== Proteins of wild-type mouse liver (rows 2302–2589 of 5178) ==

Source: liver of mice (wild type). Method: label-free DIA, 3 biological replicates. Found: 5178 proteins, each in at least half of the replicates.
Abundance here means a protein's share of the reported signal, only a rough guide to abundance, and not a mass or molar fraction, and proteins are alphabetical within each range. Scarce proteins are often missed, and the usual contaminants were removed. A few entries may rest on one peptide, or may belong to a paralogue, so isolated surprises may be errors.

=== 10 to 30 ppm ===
Abhd16a
Abhd5
Acin1
Acox3
Acsl3/Acsl4
Actl6a
Acyp1
Adpgk
Afdn
Afg3l1
Ahcyl1
Alg2
Amfr
Anapc2
Ap3d1
Apoc3
Aqr
Araf/Braf/Raf1
Arfip1
Arhgdig
Arl3
Aspscr1
Atp6ap1
Atp6v1d
Atxn2
Aup1
Bag6
Bnipl
C4bpa
C8b
Cask
Casp8
Ccar1
Ccdc167
Ccdc22
Cd2ap
Cdh1
Cdk6
Chmp1b2
Chmp3
Chmp4b
Chmp5
Chp1
Ciao1
Ciapin1
Cideb
Clmn
Cnot1
Cnrip1
Colgalt1
Cox15
Cpsf6
Creld1
Csk
Csnk1a1
Csnk2a1
Csrp3
Cul2
Cul4a
Cul4b/Cul4a
Cul5
Cyfip1
Cyfip2/Cyfip1
Dcps
Dhrs7
Dnajb12
Dnm3
Dpy19l1
Dynlrb1
Eif2b5
Erlin2
Ermp1
Ero1a
Fam136a
Fam210a
Fam234a
Fbxo3
Fetub
Fkbp5
Flii
Flot2
Fmo3/Fmo4
Fn3krp
Folr2
Fth1
Fubp1
Gns
Gpld1
Grb14
Grb2
Grsf1
Hck/Lyn/Yes1
Hexa
Hexb
Hgs
Hmbs
Hmgb3
Hmgn5
Hnrnpdl
Hnrnpll
Hnrnpul1
Hpn
Htra4/Htra2
Iba57
Icam1
Igbp1
Ighg2b
Ipo5
Irf2bpl
Isoc2b
Ist1
Itga1
Itga5
Jagn1
Kpna1
Kpna2
Lancl1
Larp1
Lims2
Lrba
Lrrc47
Lrrc57
Lsm6
Lsm7
Luc7l2
Lum
Macf1
Map3k5
Mapk3
Mapk9
Mapre1
Marchf5
Mboat7
Mcat
Mcu
Mesd
Mfn1
Mien1
Mif4gd
Miga2
Mindy1
Mipep
Mpp1
Mrpl13
Mrpl14
Mrpl15
Mrpl17
Mrpl2
Mrpl30
Mrpl39
Mrps15
Mrps18a
Mrps2
Mrps22
Mrps33
Mrps6
mt-Co3
mt-Nd2
Mta2
Mtif2
Mtor
Mtpn
Myef2
Naa10
Napg
Nckap1/Nckap1l
Ncstn
Ndufaf3
Ndufb1
Nif3l1
Nptn
Nudcd3
Nudt2
Nudt8
Numb
Oxa1l
Pabpn1
Pak2
Palld
Pam16
Parp1
Pcmt1
Pcna
Pdcd10
Pef1
Pelo
Pex1
Pex26
Pex3
Pfdn2
Pfkm
Pgpep1
Phlda1
Phpt1
Pik3ap1
Pin4
Plvap/Hnrnpm
Plxna4
Ppp2ca
Ppp5c
Ppp6c
Prelp
Prkaa2
Prkag1
Prpf6
Psme3
Psme4
Ptdss1
Pym1
Rab22a
Rangap1
Rbbp7
Rbm3
Rbpms
Rcc1
Rdh14
Retreg3
Rhot2
Ripk1
Rnaset2a/Rnaset2b
Rpe
Rprd1b
S100a13
S100a9
Sec61g
Septin10
Sf3a3
Sf3b6
Sirt3
Skic8
Slc33a1
Slco2b1
Smap2
Smpd2
Smpdl3a
Snrpf
Snx1
Snx12
Son
Sptb/Sptbn1
Srd5a1
Stat5a/Stat5b
Stau1
Stom
Stx5
Stxbp2
Sugt1
Supt16h
Syap1
Sypl1
Tango2
Taok3
Tbc1d8b
Tial1
Timm22
Tinagl1
Tm9sf1
Tmem147
Tmem167a
Tmem38b
Tnks1bp1
Tnpo1
Tns3/Tns2
Tom1
Tpk1
Trappc5
Trim25
Tsg101
Tsnax
Ttll12
Tuba3a/Tuba1a
Txndc15
Tysnd1
Uap1
Uap1l1
Uba3
Ubac2
Ubap2l
Usp47
Vars2
Vps26b
Wbp2
Wdr77
Xpo7
Xrn2
Ythdf1/Ythdf3/Ythdf2
Zbtb8os
Zc3hav1